== PGL2 – Probable 6-phosphogluconolactonase 2 in Arabidopsis thaliana [Q8LG70] ==

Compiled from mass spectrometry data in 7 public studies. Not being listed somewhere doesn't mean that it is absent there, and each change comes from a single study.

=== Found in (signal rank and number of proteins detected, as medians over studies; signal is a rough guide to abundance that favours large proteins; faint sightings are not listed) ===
• root  rank 1800 of 6600 (3 studies, 1700 to 4300)
• whole plant  rank 4600 of 8500 (2 studies, 4000 to 5200)
• seed  rank 5100 of 7800 (1 study)

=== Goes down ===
• 150 mM NaCl for 2 days vs untreated, in Col-0 [seedlings of Arabidopsis thaliana Col-0]: 2.2x (n=3)